== Total fatty acid composition of human Panc1 pancreatic cancer cells given control siRNA ==

Panc1 cells, a human pancreatic ductal adenocarcinoma line, were transfected with a non-targeting control siRNA and grown for three days in serum-containing medium. Total lipids were hydrolysed, and the fatty acids were tagged for LC-MS measurement. Panc1 cells carry notable activity of the Δ6 desaturase FADS2 on saturated fatty acids, which yields unusual n-10 monounsaturated fatty acids such as sapienic acid (16:1n-10).

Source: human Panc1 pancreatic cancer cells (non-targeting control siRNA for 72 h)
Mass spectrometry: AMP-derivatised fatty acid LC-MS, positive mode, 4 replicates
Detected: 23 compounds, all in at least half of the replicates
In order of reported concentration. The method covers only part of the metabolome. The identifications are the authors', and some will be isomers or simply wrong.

18:1-AMP; 16:0-AMP; 18:0-AMP; 22:6-AMP; 20:4-AMP; 16:1-AMP; 20:1-AMP; 20:3-AMP; 22:5-AMP; 22:4-AMP; 20:2-AMP; 18:2-AMP; 14:0-AMP; 22:1-AMP; 17:1-AMP; 22:2-AMP; 19:1-AMP; 24:1-AMP; 24:0-AMP; 20:0-AMP; 22:0-AMP; 20:5-AMP; 15:0-AMP.

Oleic acid (18:1) dominates, with palmitic (16:0) and stearic (18:0) acids next, and docosahexaenoic acid (22:6) is the most plentiful polyunsaturated species.